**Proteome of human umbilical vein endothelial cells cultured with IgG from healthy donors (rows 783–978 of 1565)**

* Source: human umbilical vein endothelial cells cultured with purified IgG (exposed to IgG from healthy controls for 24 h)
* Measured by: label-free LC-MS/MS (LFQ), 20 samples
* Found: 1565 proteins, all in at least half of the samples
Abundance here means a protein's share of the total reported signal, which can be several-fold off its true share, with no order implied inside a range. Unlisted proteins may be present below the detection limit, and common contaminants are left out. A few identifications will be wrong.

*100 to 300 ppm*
ACAA2; AGPS; AHSA1; AK1; AKR1A1; AP2M1; ARPC3; ATOX1; ATP6V1A; BCLAF1; C1QBP; CACYBP; CAND1; CAT; CAV2.
CCN2; CD55; CHCHD3; CHMP4B; CLTB; CMPK1; CORO1B; CTBP1; CTBP2; DCTN2; DDT/DDTL; DHCR7; DKC1; DNAJC10; DPM3.
DPP3; DPP4; DYNLRB1/DYNLRB2; EEA1; EIF3E; EIF3G; ELOB; EPB41L3; ERGIC1; ERLIN1; ERLIN2; FBL; FDXR; FXR1; GFUS.
GLO1; GSTM3; HDGF; HLA-A; HNRNPUL1; HP1BP3; IARS1; IDH3A; IGF2BP1; IGF2BP2; IST1; ITGA2; ITGAV; KIF5B; LARS1.
LIMS1; LTA4H; MAGT1; MARS1; MAT2A; ME2; MGST1; MTHFD1; NAPA; NCLN; NDUFA13; NDUFA5; NDUFB10; NSDHL; NSFL1C.
OGDH; PARP1; PCNP; PCYOX1; PEPD; PGM3; PITRM1; PLBD2; PML; PPA1; PPM1F; PPT1; PRMT1; PSMB4; PSMC4.
PSMD10; PSMD12; PSMD7; PTGR1; RAB5A; RAB5B; RALB; RARS1; RBBP4; RBBP7; RBM14; RCC2; RNPEP; RUVBL1; S100A13.
SEC62; SFXN1; SH3GL1; SNRNP70; SNRPD1; SPCS2; SQOR; SRRT; STX12; SUGT1; TBCA; TJP2; TM9SF2; TMEM43; TMPO.
TPD52L2; TWF2; TXNDC12; U2AF2; USP5; UTRN; VAMP3; VPS35; ZNF185.

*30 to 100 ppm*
ABCE1; ACO1; ACSL3; AK2; ANXA4; AP3B1; ARPC1A; BANF1; BCAP31; CAVIN3; CBX3; CNDP2.
COX5B; CPNE3; CPSF6; CSDE1; CTNNB1; CUL4B; DCTN1; DDAH1; DDAH2; DDB1; DDX1; EIF4E.
ELOC; EPHA2; FKBP5; GAA; GALNT2; GLB1; GMPR2; GRHPR; ILF2; IPO5; KARS1; KPNA3.
LGALS3; MTDH; NAP1L4; NASP; NDUFS1; NOMO2/NOMO3/NOMO1; NOP56; NT5E; OTUB1; PABPC4; PITPNA; PITPNB.
PMPCA; PRKAR1A; PYGB; RANGAP1; RASIP1; REXO2; RRM1; SBDS; SNX3; SUB1; SUMO1; THRAP3.
TMED9; TMOD3; TOMM70; TOP1; UAP1; UGDH; USO1.